# MAP2K1 Protein kinase domain-containing protein in Gallus gallus

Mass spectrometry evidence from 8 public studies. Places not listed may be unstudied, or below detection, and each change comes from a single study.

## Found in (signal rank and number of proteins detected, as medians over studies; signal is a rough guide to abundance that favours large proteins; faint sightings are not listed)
- chondrogenic micromass culture  rank 880 of 5900 (1 study)
- brain  rank 920 of 6300 (1 study)
- midbrain  rank 1000 of 5800 (1 study)
- bursa of Fabricius (Gallus gallus with Reticuloendotheliosis virus)  rank 1300 of 5600 (1 study)
- liver  rank 1500 of 5300 (1 study)
- DT40 cells  rank 2000 of 5100 (2 studies, 1800 to 2200)

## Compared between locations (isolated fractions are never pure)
- migrasomes (trypsin) vs cell body [Gallus gallus embryo cells]: 1.3-fold lower (n=2)